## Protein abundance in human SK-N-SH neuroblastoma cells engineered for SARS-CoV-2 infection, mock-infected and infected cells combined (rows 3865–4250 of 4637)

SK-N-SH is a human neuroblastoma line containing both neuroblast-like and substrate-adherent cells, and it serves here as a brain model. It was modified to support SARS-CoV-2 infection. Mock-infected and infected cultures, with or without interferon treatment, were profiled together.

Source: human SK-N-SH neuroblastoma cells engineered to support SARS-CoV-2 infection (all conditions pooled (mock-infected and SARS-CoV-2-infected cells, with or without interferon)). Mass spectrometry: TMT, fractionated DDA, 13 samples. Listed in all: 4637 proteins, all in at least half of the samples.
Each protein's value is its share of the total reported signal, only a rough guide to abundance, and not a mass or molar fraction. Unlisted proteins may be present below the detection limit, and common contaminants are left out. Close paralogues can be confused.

gene	accession	protein_name	amount (ppm)
ASAP2	O43150	Arf-GAP with SH3 domain, ANK repeat and PH domain-containing protein 2	13
PALS1	Q8N3R9	Protein PALS1	13
SHTN1	A0MZ66	Shootin-1	13
TSC22D4	Q9Y3Q8	TSC22 domain family protein 4	13
PDLIM2	Q96JY6	PDZ and LIM domain protein 2	13
PPT2	Q9UMR5	Lysosomal thioesterase PPT2	13
SNUPN	O95149	Snurportin-1	13
PEX5	P50542	Peroxisomal targeting signal 1 receptor	13
SPPL2A	Q8TCT8	Signal peptide peptidase-like 2A	13
DNAH3	Q8TD57	Dynein axonemal heavy chain 3	13
SHMT1	P34896	Serine hydroxymethyltransferase, cytosolic	13
MMAB	Q96EY8	Corrinoid adenosyltransferase MMAB	13
LGMN	Q99538	Legumain	13
VPS16	Q9H269	Vacuolar protein sorting-associated protein 16 homolog	13
SPOUT1	Q5T280	28S rRNA (uridine-N(3))-methyltransferase	13
SLC16A3	O15427	Monocarboxylate transporter 4	13
FAM213B	A0A2P0CTH9	Prostamide/prostaglandin F synthase	13
NCDN	Q9UBB6	Neurochondrin	13
LIX1L	Q8IVB5	LIX1-like protein	13
FBXL18	Q96ME1	F-box/LRR-repeat protein 18	13
ADPGK	Q9BRR6	ADP-dependent glucokinase	13
HLA-C	P10321	HLA class I histocompatibility antigen, C alpha chain	13
PRXL2A	Q9BRX8	Peroxiredoxin-like 2A	13
MRPS18C	Q9Y3D5	Small ribosomal subunit protein bS18m	13
IBA57	Q5T440	Iron-sulfur cluster assembly factor IBA57, mitochondrial	13
SEC61B	P60468	Protein transport protein Sec61 subunit beta	13
TACC3	Q9Y6A5	Transforming acidic coiled-coil-containing protein 3	13
MOCS2	O96007	Molybdopterin synthase catalytic subunit	13
SPG21	Q9NZD8	Maspardin	13
SIRT2	Q8IXJ6	NAD-dependent protein deacetylase sirtuin-2	13
KATNA1	O75449	Katanin p60 ATPase-containing subunit A1	12
C18orf21	Q32NC0	UPF0711 protein C18orf21	12
TDRKH	Q9Y2W6	Tudor and KH domain-containing protein	12
SYNJ1	O43426	Synaptojanin-1	12
DNAAF5	Q86Y56	Dynein axonemal assembly factor 5	12
RSL24D1	Q9UHA3	Probable ribosome biogenesis protein RLP24	12
ARMT1	Q9H993	Damage-control phosphatase ARMT1	12
LSS	P48449	Lanosterol synthase	12
RAB23	Q9ULC3	Ras-related protein Rab-23	12
ANXA3	P12429	Annexin A3	12
KCTD12	Q96CX2	BTB/POZ domain-containing protein KCTD12	12
GALNT7	Q86SF2	N-acetylgalactosaminyltransferase 7	12
GALT	P07902	Galactose-1-phosphate uridylyltransferase	12
MICU2	Q8IYU8	Calcium uptake protein 2, mitochondrial	12
STARD13	Q9Y3M8	StAR-related lipid transfer protein 13	12
FBXO22	Q8NEZ5	F-box only protein 22	12
CAVIN3	Q969G5	Caveolae-associated protein 3	12
DTWD2	Q8NBA8	tRNA-uridine aminocarboxypropyltransferase 2	12
GNAQ/GNA14/GNA11	P50148	Guanine nucleotide-binding protein G(q) subunit alpha	12
CERT1	Q9Y5P4	Ceramide transfer protein	12
ERGIC1	Q969X5	Endoplasmic reticulum-Golgi intermediate compartment protein 1	12
INPP4A	Q96PE3	Inositol polyphosphate-4-phosphatase type I A	12
ATAT1	Q5SQI0	Alpha-tubulin N-acetyltransferase 1	12
SLC4A2	P04920	Anion exchange protein 2	12
UBAC2	Q8NBM4	Ubiquitin-associated domain-containing protein 2	12
NCS1	P62166	Neuronal calcium sensor 1	12
ABCD1	P33897	ATP-binding cassette sub-family D member 1	12
ZC3H13	Q5T200	Zinc finger CCCH domain-containing protein 13	12
ERCC6L	Q2NKX8	DNA excision repair protein ERCC-6-like	12
KMT2A	Q03164	Histone-lysine N-methyltransferase 2A	12
NOP10	Q9NPE3	H/ACA ribonucleoprotein complex subunit 3	12
GTSF1	Q8WW33	Gametocyte-specific factor 1	12
PRKAR1B	P31321	cAMP-dependent protein kinase type I-beta regulatory subunit	12
CUL4A	Q13619	Cullin-4A	12
NDRG4	H3BQJ4	Protein NDRG4	12
STX3	Q13277	Syntaxin-3	12
TEX2	Q8IWB9	Testis-expressed protein 2	12
MYO18A	Q92614	Unconventional myosin-XVIIIa	12
AK5	Q9Y6K8	Adenylate kinase isoenzyme 5	12
CASP8AP2	Q9UKL3	CASP8-associated protein 2	12
ORC2	Q13416	Origin recognition complex subunit 2	12
ZNF768	Q9H5H4	Zinc finger protein 768	12
HINT3	Q9NQE9	Adenosine 5'-monophosphoramidase HINT3	12
MAPK9	P45984	Mitogen-activated protein kinase 9	12
DDX51	Q8N8A6	ATP-dependent RNA helicase DDX51	12
ZNHIT3	Q15649	Zinc finger HIT domain-containing protein 3	12
EHMT1	Q9H9B1	Histone-lysine N-methyltransferase EHMT1	12
DTX3L	Q8TDB6	E3 ubiquitin-protein ligase DTX3L	12
UPF3B	Q9BZI7	Regulator of nonsense transcripts 3B	12
ANKMY2	Q8IV38	Ankyrin repeat and MYND domain-containing protein 2	12
CIAO3	Q9H6Q4	Cytosolic iron-sulfur assembly component 3	12
RETSAT	Q6NUM9	All-trans-retinol 13,14-reductase	12
RPUSD4	Q96CM3	Pseudouridylate synthase RPUSD4, mitochondrial	12
EHBP1	Q8NDI1	EH domain-binding protein 1	12
SRBD1	Q8N5C6	S1 RNA-binding domain-containing protein 1	12
GEMIN4	P57678	Gem-associated protein 4	12
TNFRSF12A	Q9NP84	Tumor necrosis factor receptor superfamily member 12A	12
GPALPP1	Q8IXQ4	GPALPP motifs-containing protein 1	12
ERCC4	Q92889	DNA repair endonuclease XPF	12
UBR1	Q8IWV7	E3 ubiquitin-protein ligase UBR1	12
MRPS10	P82664	Small ribosomal subunit protein uS10m	12
THAP11	Q96EK4	THAP domain-containing protein 11	12
SPRYD7	Q5W111	SPRY domain-containing protein 7	11
PDZD11	Q5EBL8	PDZ domain-containing protein 11	11
DENND4C	Q5VZ89	DENN domain-containing protein 4C	11
DPH2	Q9BQC3	2-(3-amino-3-carboxypropyl)histidine synthase subunit 2	11
CLMP	Q9H6B4	CXADR-like membrane protein	11
TMEM165	Q9HC07	Putative divalent cation/proton antiporter TMEM165	11
PUDP	Q08623	Pseudouridine-5'-phosphatase	11
PAXBP1	Q9Y5B6	PAX3- and PAX7-binding protein 1	11
SAP30L	Q9HAJ7	Histone deacetylase complex subunit SAP30L	11
GATC	O43716	Glutamyl-tRNA(Gln) amidotransferase subunit C, mitochondrial	11
TRIM47	Q96LD4	E3 ubiquitin-protein ligase TRIM47	11
VPS11	Q9H270	Vacuolar protein sorting-associated protein 11 homolog	11
YEATS4	O95619	YEATS domain-containing protein 4	11
UBE2D1/UBE2D4	P51668	Ubiquitin-conjugating enzyme E2 D1	11
OGFOD3	Q6PK18	2-oxoglutarate and iron-dependent oxygenase domain-containing protein 3	11
NEDD4	P46934	E3 ubiquitin-protein ligase NEDD4	11
SAMD1	Q6SPF0	Sterile alpha motif domain-containing protein 1	11
PRR12	Q9ULL5	Proline-rich protein 12	11
SGSH	P51688	N-sulphoglucosamine sulphohydrolase	11
TMEM131	Q92545	Transmembrane protein 131	11
INPPL1	O15357	Phosphatidylinositol 3,4,5-trisphosphate 5-phosphatase 2	11
CHD8/CHD9/CHD7	Q9HCK8	Chromodomain-helicase-DNA-binding protein 8	11
DHX8	Q14562	ATP-dependent RNA helicase DHX8	11
ITPR1	Q14643	Inositol 1,4,5-trisphosphate-gated calcium channel ITPR1	11
PDXP	Q96GD0	Chronophin	11
DIP2B	Q9P265	Disco-interacting protein 2 homolog B	11
TUBA1C	Q9BQE3	Tubulin alpha-1C chain	11
GMEB2/GMEB1	Q9UKD1	Glucocorticoid modulatory element-binding protein 2	11
EIF1B	O60739	Eukaryotic translation initiation factor 1b	11
MKRN2	Q9H000	E3 ubiquitin-protein ligase makorin-2	11
RSRC2	Q7L4I2	Arginine/serine-rich coiled-coil protein 2	11
ISCA2	Q86U28	Iron-sulfur cluster assembly 2 homolog, mitochondrial	11
MYH3/MYH7	P11055	Myosin-3	11
DHTKD1	Q96HY7	2-oxoadipate dehydrogenase complex component E1	11
ARL14EP	Q8N8R7	ARL14 effector protein	11
TRIM65	Q6PJ69	E3 ubiquitin-protein ligase TRIM65	11
MAP2K7	O14733	Dual specificity mitogen-activated protein kinase kinase 7	11
AP1G2	O75843	AP-1 complex subunit gamma-like 2	11
AAAS	Q9NRG9	Aladin	11
GRAMD1A	Q96CP6	Protein Aster-A	11
SERPINB5	P36952	Serpin B5	11
KIF11	P52732	Kinesin-like protein KIF11	11
WDR82	Q6UXN9	WD repeat-containing protein 82	11
ZMYND11	Q15326	Zinc finger MYND domain-containing protein 11	11
DAD1	P61803	Dolichyl-diphosphooligosaccharide--protein glycosyltransferase subunit DAD1	11
ZC3H7B	Q9UGR2	Zinc finger CCCH domain-containing protein 7B	11
WASHC5	Q12768	WASH complex subunit 5	11
SYNRG	Q9UMZ2	Synergin gamma	11
PARP14	Q460N5	Protein mono-ADP-ribosyltransferase PARP14	11
TACC1	E7EVI4	Transforming acidic coiled-coil-containing protein 1	11
PAGE2/PAGE2B	Q7Z2X7	P antigen family member 2	11
DMAP1	Q9NPF5	DNA methyltransferase 1-associated protein 1	11
PPIL2	Q13356	RING-type E3 ubiquitin-protein ligase PPIL2	11
TOP3B	O95985	DNA topoisomerase 3-beta-1	11
ZNF668	Q96K58	Zinc finger protein 668	11
POLD2	P49005	DNA polymerase delta subunit 2	11
NEO1	Q92859	Neogenin	11
RABIF	P47224	Guanine nucleotide exchange factor MSS4	11
CUEDC2	Q9H467	CUE domain-containing protein 2	11
VPS41	P49754	Vacuolar protein sorting-associated protein 41 homolog	11
MAN1A1	P33908	Mannosyl-oligosaccharide 1,2-alpha-mannosidase IA	11
ZDHHC5	Q9C0B5	Palmitoyltransferase ZDHHC5	10
SETMAR	Q53H47	Histone-lysine N-methyltransferase SETMAR	10
MORC3	Q14149	MORC family CW-type zinc finger protein 3	10
REL	Q04864	Proto-oncogene c-Rel	10
POLR2I	P36954	DNA-directed RNA polymerase II subunit RPB9	10
SLC30A7	Q8NEW0	Zinc transporter 7	10
NHSL2	Q5HYW2	NHS-like protein 2	10
TERF2IP	Q9NYB0	Telomeric repeat-binding factor 2-interacting protein 1	10
SEC11A	P67812	Signal peptidase complex catalytic subunit SEC11A	10
CASP1	P29466	Caspase-1	10
TEX10	Q9NXF1	Testis-expressed protein 10	10
RAP2C	Q9Y3L5	Ras-related protein Rap-2c	10
UBE3A	Q05086	Ubiquitin-protein ligase E3A	10
ZNF460	Q14592	Zinc finger protein 460	10
TTC27	Q6P3X3	Tetratricopeptide repeat protein 27	10
MAP7D3	Q8IWC1	MAP7 domain-containing protein 3	10
CASC3	O15234	Protein CASC3	10
STK25	O00506	Serine/threonine-protein kinase 25	10
CFAP20	Q9Y6A4	Cilia- and flagella-associated protein 20	10
GNE	Q9Y223	Bifunctional UDP-N-acetylglucosamine 2-epimerase/N-acetylmannosamine kinase	10
DNAJB14	Q8TBM8	DnaJ homolog subfamily B member 14	10
ANKZF1	Q9H8Y5	tRNA endonuclease ANKZF1	10
USP11	P51784	Ubiquitin carboxyl-terminal hydrolase 11	10
IKBKB	O14920	Inhibitor of nuclear factor kappa-B kinase subunit beta	10
C19orf25	Q9UFG5	UPF0449 protein C19orf25	10
NAGLU	P54802	Alpha-N-acetylglucosaminidase	10
ZFHX4/ZFHX3	Q86UP3	Zinc finger homeobox protein 4	10
SMC5	Q8IY18	Structural maintenance of chromosomes protein 5	10
ANKIB1	Q9P2G1	Ankyrin repeat and IBR domain-containing protein 1	10
HMCES	Q96FZ2	Abasic site processing protein HMCES	10
SRXN1	Q9BYN0	Sulfiredoxin-1	10
GIGYF1	O75420	GRB10-interacting GYF protein 1	10
JUN	P05412	Transcription factor Jun	10
LTN1	O94822	E3 ubiquitin-protein ligase listerin	10
ZNG1A/ZNG1B	Q9BRT8	Zinc-regulated GTPase metalloprotein activator 1A	10
MTCL2	O94964	Microtubule cross-linking factor 2	10
YTHDC2	Q9H6S0	3'-5' RNA helicase YTHDC2	10
ZNF462	Q96JM2	Zinc finger protein 462	9.9
RLF	Q13129	Zinc finger protein Rlf	9.9
PIP4K2B	P78356	Phosphatidylinositol 5-phosphate 4-kinase type-2 beta	9.9
SCLY	Q96I15	Selenocysteine lyase	9.9
ERBIN	Q96RT1	Erbin	9.9
KIAA1217	Q5T5P2	Sickle tail protein homolog	9.9
PKN2	Q16513	Serine/threonine-protein kinase N2	9.9
METTL17	Q9H7H0	Ribosome assembly protein METTL17, mitochondrial	9.8
TAF4	O00268	Transcription initiation factor TFIID subunit 4	9.8
CAMK1	Q14012	Calcium/calmodulin-dependent protein kinase type 1	9.8
MEX3A	A1L020	RNA-binding protein MEX3A	9.8
GCC1	Q96CN9	GRIP and coiled-coil domain-containing protein 1	9.8
ERAP2	Q6P179	Endoplasmic reticulum aminopeptidase 2	9.7
COMMD3	Q9UBI1	COMM domain-containing protein 3	9.7
GOLM2	Q6P4E1	Protein GOLM2	9.7
PHLDB2	Q86SQ0	Pleckstrin homology-like domain family B member 2	9.6
NACC1	Q96RE7	Nucleus accumbens-associated protein 1	9.6
EPDR1	Q9UM22	Mammalian ependymin-related protein 1	9.6
RRP36	Q96EU6	Ribosomal RNA processing protein 36 homolog	9.6
NIF3L1	Q9GZT8	NIF3-like protein 1	9.6
CLPTM1L	Q96KA5	Lipid scramblase CLPTM1L	9.5
LAMB2	P55268	Laminin subunit beta-2	9.4
NKAPD1	Q6ZUT1	Uncharacterized protein NKAPD1	9.4
TAF9B/TAF9	Q9HBM6	Transcription initiation factor TFIID subunit 9B	9.4
SPTY2D1	Q68D10	Protein SPT2 homolog	9.4
CDC37L1	Q7L3B6	Hsp90 co-chaperone Cdc37-like 1	9.4
ZNF672	Q499Z4	Zinc finger protein 672	9.4
GGA3	Q9NZ52	ADP-ribosylation factor-binding protein GGA3	9.3
TUSC2	O75896	Tumor suppressor candidate 2	9.3
DMAC2	Q9NW81	Distal membrane-arm assembly complex protein 2	9.3
CDC27	P30260	Cell division cycle protein 27 homolog	9.2
MYD88	Q99836	Myeloid differentiation primary response protein MyD88	9.2
MED18	Q9BUE0	Mediator of RNA polymerase II transcription subunit 18	9.2
MPDZ	O75970	Multiple PDZ domain protein	9.2
NSL1	Q96IY1	Kinetochore-associated protein NSL1 homolog	9.2
AP3B2	Q13367	AP-3 complex subunit beta-2	9.1
MKLN1	Q9UL63	Muskelin	9.1
NPY	P01303	Pro-neuropeptide Y	9.1
OSTF1	Q92882	Osteoclast-stimulating factor 1	9.1
LRRC41	Q15345	Leucine-rich repeat-containing protein 41	9
PEG10	Q86TG7	Retrotransposon-derived protein PEG10	9
SBF1	O95248	Myotubularin-related protein 5	9
TMCO1	Q9UM00	Calcium load-activated calcium channel	9
TADA3	O75528	Transcriptional adapter 3	9
LIMCH1	Q9UPQ0	LIM and calponin homology domains-containing protein 1	9
UBE2J1	Q9Y385	Ubiquitin-conjugating enzyme E2 J1	8.9
NARS2	Q96I59	Asparaginyl-tRNA synthetase	8.9
NF1	P21359	Neurofibromin	8.9
TRAPPC3	O43617	Trafficking protein particle complex subunit 3	8.9
MTOR	P42345	Serine/threonine-protein kinase mTOR	8.9
ATP1A3	P13637	Sodium/potassium-transporting ATPase subunit alpha-3	8.8
KCTD10	Q9H3F6	BTB/POZ domain-containing adapter for CUL3-mediated RhoA degradation protein 3	8.8
CNOT4	O95628	CCR4-NOT transcription complex subunit 4	8.8
RIOK3	O14730	Serine/threonine-protein kinase RIO3	8.8
BRCC3	P46736	Lys-63-specific deubiquitinase BRCC36	8.8
PHF10	Q8WUB8	PHD finger protein 10	8.7
ELP2	Q6IA86	Elongator complex protein 2	8.7
ACSS2	Q9NR19	Acetyl-coenzyme A synthetase, cytoplasmic	8.7
GABARAP	O95166	Gamma-aminobutyric acid receptor-associated protein	8.7
RNASEH2C	Q8TDP1	Ribonuclease H2 subunit C	8.7
CLN5	A0A087WZY0	Ceroid-lipofuscinosis neuronal protein 5	8.7
PIK3R4	Q99570	Phosphoinositide 3-kinase regulatory subunit 4	8.7
MAOB	P27338	Amine oxidase [flavin-containing] B	8.6
ANKRD52	Q8NB46	Serine/threonine-protein phosphatase 6 regulatory ankyrin repeat subunit C	8.6
RRAS2	P62070	Ras-related protein R-Ras2	8.6
MRPL54	Q6P161	Large ribosomal subunit protein mL54	8.6
ZMYM3	Q14202	Zinc finger MYM-type protein 3	8.6
MLST8	Q9BVC4	Target of rapamycin complex subunit LST8	8.6
NOL8	Q76FK4	Nucleolar protein 8	8.6
INTS9	Q9NV88	Integrator complex subunit 9	8.6
GATD1	Q8NB37	Glutamine amidotransferase-like class 1 domain-containing protein 1	8.6
CLN6	Q9NWW5	Ceroid-lipofuscinosis neuronal protein 6	8.6
KIF2C	Q99661	Kinesin-like protein KIF2C	8.6
PAGE5	Q96GU1	P antigen family member 5	8.6
PRPS2	P11908	Ribose-phosphate pyrophosphokinase 2	8.6
IFT25	Q9Y547	Intraflagellar transport protein 25 homolog	8.5
RNASEH2B	Q5TBB1	Ribonuclease H2 subunit B	8.5
CXorf38	Q8TB03	Uncharacterized protein CXorf38	8.5
APOBEC3C	Q9NRW3	DNA dC->dU-editing enzyme APOBEC-3C	8.5
MANBAL	Q9NQG1	Protein MANBAL	8.5
MED6	O75586	Mediator of RNA polymerase II transcription subunit 6	8.5
ZNF362	Q5T0B9	Zinc finger protein 362	8.4
NAGA	P17050	Alpha-N-acetylgalactosaminidase	8.4
VKORC1L1	Q8N0U8	Vitamin K epoxide reductase complex subunit 1-like protein 1	8.4
SDAD1	Q9NVU7	Protein SDA1 homolog	8.4
TSC2	P49815	Tuberin	8.4
STEEP1	Q9H5V9	STING ER exit protein	8.4
RIGI	O95786	Antiviral innate immune response receptor RIG-I	8.4
MDN1	Q9NU22	Midasin	8.4
MMAA	Q8IVH4	Methylmalonic aciduria type A protein, mitochondrial	8.4
RNF113A	O15541	E3 ubiquitin-protein ligase RNF113A	8.4
NEDD4L	Q96PU5	E3 ubiquitin-protein ligase NEDD4-like	8.4
TJAP1	Q5JTD0	Tight junction-associated protein 1	8.3
ZKSCAN8	Q15776	Zinc finger protein with KRAB and SCAN domains 8	8.2
HACL1	Q9UJ83	2-hydroxyacyl-CoA lyase 1	8.2
NOA1	Q8NC60	Nitric oxide-associated protein 1	8.2
DICER1	Q9UPY3	Endoribonuclease Dicer	8.2
WIPI2	Q9Y4P8	WD repeat domain phosphoinositide-interacting protein 2	8.2
CIT	O14578	Citron Rho-interacting kinase	8.2
MFAP2	P55001	Microfibrillar-associated protein 2	8.2
UBA52/UBC	P62987	Ubiquitin-ribosomal protein eL40 fusion protein	8.1
BTBD2/BTBD1	Q9BX70	BTB/POZ domain-containing protein 2	8.1
POMP	Q9Y244	Proteasome maturation protein	8.1
LARP6	Q9BRS8	La-related protein 6	8.1
ZNF346	Q9UL40	Zinc finger protein 346	8.1
MYCBP2	O75592	E3 ubiquitin-protein ligase MYCBP2	8
VPS39	Q96JC1	Vam6/Vps39-like protein	8
OTUD7B	Q6GQQ9	OTU domain-containing protein 7B	8
SPG7	Q9UQ90	Mitochondrial inner membrane m-AAA protease component paraplegin	8
CROCC	Q5TZA2	Rootletin	8
TRAPPC11	Q7Z392	Trafficking protein particle complex subunit 11	8
RBM6	P78332	RNA-binding protein 6	8
PRKCI	P41743	Protein kinase C iota type	8
RPS6KA1	Q15418	Ribosomal protein S6 kinase alpha-1	8
RPP25L	Q8N5L8	Ribonuclease P protein subunit p25-like protein	8
ANO10	Q9NW15	Anoctamin-10	8
ZNF146	Q15072	Zinc finger protein OZF	8
ZNF444	Q8N0Y2	Zinc finger protein 444	7.9
POLR2M	P0CAP2	DNA-directed RNA polymerase II subunit GRINL1A	7.9
WDR7	Q9Y4E6	WD repeat-containing protein 7	7.9
FRMD8	Q9BZ67	FERM domain-containing protein 8	7.9
WDR37	Q9Y2I8	WD repeat-containing protein 37	7.8
ARRB1	P49407	Beta-arrestin-1	7.8
DDA1	Q9BW61	DET1- and DDB1-associated protein 1	7.8
BSDC1	Q9NW68	BSD domain-containing protein 1	7.8
ORC4	O43929	Origin recognition complex subunit 4	7.8
EPHB2	P29323	Ephrin type-B receptor 2	7.8
AKAP13	Q12802	A-kinase anchor protein 13	7.8
VPS33A	Q96AX1	Vacuolar protein sorting-associated protein 33A	7.8
MOCS3	O95396	Adenylyltransferase and sulfurtransferase MOCS3	7.8
INTS5	Q6P9B9	Integrator complex subunit 5	7.8
NBN	O60934	Nibrin	7.7
QTRT1	Q9BXR0	Queuine tRNA-ribosyltransferase catalytic subunit 1	7.7
GPATCH8	Q9UKJ3	G patch domain-containing protein 8	7.7
GCLC	P48506	Glutamate--cysteine ligase catalytic subunit	7.7
DNTTIP1	Q9H147	Deoxynucleotidyltransferase terminal-interacting protein 1	7.7
B3GLCT	Q6Y288	Beta-1,3-glucosyltransferase	7.7
MTR	Q99707	Methionine synthase	7.7
KIF1C/KIF1B	O43896	Kinesin-like protein KIF1C	7.6
C1QTNF1	Q9BXJ1	Complement C1q tumor necrosis factor-related protein 1	7.6
ADAMTSL1	Q8N6G6	ADAMTS-like protein 1	7.6
TBC1D22A	Q8WUA7	TBC1 domain family member 22A	7.6
TAF7	Q15545	Transcription initiation factor TFIID subunit 7	7.6
ZBTB7B	O15156	Zinc finger and BTB domain-containing protein 7B	7.6
VPS50	Q96JG6	Syndetin	7.5
INTS3	Q68E01	Integrator complex subunit 3	7.5
OAS3	Q9Y6K5	2'-5'-oligoadenylate synthase 3	7.5
NMT2	O60551	Glycylpeptide N-tetradecanoyltransferase 2	7.5
ADGRL2	O95490	Adhesion G protein-coupled receptor L2	7.5
ASCC1	Q8N9N2	Activating signal cointegrator 1 complex subunit 1	7.5
CMTR1	Q8N1G2	Cap-specific mRNA (nucleoside-2'-O-)-methyltransferase 1	7.5
WDR77	Q9BQA1	Methylosome protein WDR77	7.5
CREG1	O75629	Protein CREG1	7.4
DDB2	Q92466	DNA damage-binding protein 2	7.4
YPEL5	P62699	Protein yippee-like 5	7.4
WDR6	Q9NNW5	tRNA (34-2'-O)-methyltransferase regulator WDR6	7.4
PPP3CB	P16298	Serine/threonine-protein phosphatase 2B catalytic subunit beta isoform	7.4
HIF1AN	Q9NWT6	Hypoxia-inducible factor 1-alpha inhibitor	7.4
MAD2L1	Q13257	Mitotic spindle assembly checkpoint protein MAD2A	7.3
NXN	Q6DKJ4	Nucleoredoxin	7.3
CDH13	P55290	Cadherin-13	7.3
NARF	Q9UHQ1	Nuclear prelamin A recognition factor	7.3
KIF14	Q15058	Kinesin-like protein KIF14	7.3
FCGRT	P55899	IgG receptor FcRn large subunit p51	7.3
ZNF592	Q92610	Zinc finger protein 592	7.2
TBCEL	Q5QJ74	Tubulin-specific chaperone cofactor E-like protein	7.2
SLC30A9	Q6PML9	Proton-coupled zinc antiporter SLC30A9, mitochondrial	7.2
PROCR	Q9UNN8	Endothelial protein C receptor	7.2
AMPD3	Q01432	AMP deaminase 3	7.2
DCLK2	Q8N568	Serine/threonine-protein kinase DCLK2	7.1
TUT7	Q5VYS8	Terminal uridylyltransferase 7	7.1
ZNF330	Q9Y3S2	Zinc finger protein 330	7.1
NEDD1	Q8NHV4	Protein NEDD1	7
CLGN	O14967	Calmegin	7
NUDT16	Q96DE0	U8 snoRNA-decapping enzyme	7
MMP3/MMP10	P08254	Stromelysin-1	7
CCDC71L	Q8N9Z2	Coiled-coil domain-containing protein 71L	7
JAK1	P23458	Tyrosine-protein kinase JAK1	7
COG2	Q14746	Conserved oligomeric Golgi complex subunit 2	7
SP1	P08047	Transcription factor Sp1	7
PRKCD	Q05655	Protein kinase C delta type	7
HSD17B11	Q8NBQ5	Estradiol 17-beta-dehydrogenase 11	7
MICAL2	O94851	[F-actin]-monooxygenase MICAL2	6.9
SLIT2	O94813	Slit homolog 2 protein	6.9
PHIP	Q8WWQ0	PH-interacting protein	6.9
ANGPTL4	Q9BY76	Angiopoietin-related protein 4	6.9
NF2	P35240	Merlin	6.9
FAM83G	A6ND36	Protein FAM83G	6.9
RIPOR1	Q6ZS17	Rho family-interacting cell polarization regulator 1	6.9
RPF1	Q9H9Y2	Ribosome production factor 1	6.8
NCBP1	Q09161	Nuclear cap-binding protein subunit 1	6.8
CASKIN2	Q8WXE0	Caskin-2	6.8
RRM2B	Q7LG56	Ribonucleoside-diphosphate reductase subunit M2 B	6.8
RXRB/RXRA/RXRG	P28702	Retinoic acid receptor RXR-beta	6.7
LPXN	O60711	Leupaxin	6.7
PRNP	P04156	Major prion protein	6.7